## PS 39:4

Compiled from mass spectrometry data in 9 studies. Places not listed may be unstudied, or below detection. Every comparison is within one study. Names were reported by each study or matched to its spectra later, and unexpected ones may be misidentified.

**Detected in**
skeletal muscle (Danio rerio)	1 study
Huh7 cells (Homo sapiens)	1 study
prostate (Homo sapiens)	1 study
frontal cortex (Homo sapiens)	1 study
adrenal gland (Mus musculus)	1 study
sciatic nerve (Mus musculus)	1 study
kidney (Mus musculus)	1 study
distal colon (Rattus norvegicus)	1 study
colon (Rattus norvegicus)	1 study
intestinal neoplasm (Rattus norvegicus)	1 study

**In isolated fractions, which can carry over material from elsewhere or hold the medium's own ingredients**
frontal cortex, extracellular vesicles (Homo sapiens)	1 study